== UDP-glycosyltransferase 76B1 (UGT76B1) in Arabidopsis thaliana [Q9C768] ==

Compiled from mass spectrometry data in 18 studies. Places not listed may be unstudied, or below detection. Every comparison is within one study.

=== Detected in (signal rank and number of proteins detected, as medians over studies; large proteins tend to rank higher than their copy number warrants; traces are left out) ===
root  rank 990 of 6600 (5 studies, 670 to 1600)
whole plant  rank 2100 of 4900 (3 studies, 1500 to 2600)
seedling  rank 2300 of 5600 (6 studies, 1200 to 4300)

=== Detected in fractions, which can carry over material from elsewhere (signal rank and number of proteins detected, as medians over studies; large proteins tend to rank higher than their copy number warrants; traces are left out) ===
hypocotyl, cytosol  rank 850 of 2900 (1 study)

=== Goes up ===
chromatin-enriched fraction of 5-day-old etiolated Arabidopsis thaliana al6 mutant seedling shoots | jasmonic acid vs control medium | quantified only in al6 JA (n=3)
leaves of mature rosette of Arabidopsis thaliana | ciaf1-1 mutant vs wild type Col-0 | 2.4× (n=2)
Arabidopsis thaliana Col-0 plants | nitrogen starvation vs control with nitrogen | 2.4× (n=4)
Arabidopsis thaliana plants | nitrogen starvation vs control with nitrogen, in atg5 knockout | 2.9× (n=4)
Arabidopsis thaliana plants | nitrogen starvation vs control with nitrogen, in atg7 knockout | 3.3× (n=4)
Arabidopsis thaliana plants | nitrogen starvation vs control with nitrogen, in atg8 nine-gene mutant | 2.7× (n=4)

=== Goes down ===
whole seedlings of Arabidopsis thaliana Col-0 grown 3 days in the dark | 24 h white light vs 0 h (etiolated) | 1.7× (n=3)

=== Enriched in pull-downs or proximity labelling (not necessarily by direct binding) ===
GFP-trap pull-downs from rosette leaves of Arabidopsis thaliana 6 h after Pf0-1 avrRps4 infiltration | YFP-PAD4 pull-down vs YFP alone | quantified only in PAD4 WT (n=4)